Caenorhabditis elegans CELE_Y45F3A.9 rRNA methyltransferase 1, mitochondrial [Q9XWY8]

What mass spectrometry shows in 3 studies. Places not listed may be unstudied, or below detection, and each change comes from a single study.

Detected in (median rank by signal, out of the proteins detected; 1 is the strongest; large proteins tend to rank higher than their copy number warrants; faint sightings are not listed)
* whole animal; rank 3500 of 6000 (1 study)

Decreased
* whole adult C. elegans worms; daf-2(e1370) vs wild type, both at day 15 of adulthood: quantified only in WT day 15 (n=4)

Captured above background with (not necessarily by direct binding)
* oligo(dT) pull-downs from young adult wild-type Caenorhabditis elegans worms; UV-crosslinked vs non-crosslinked oligo(dT) capture, wild type: quantified only in WT crosslinked (n=2)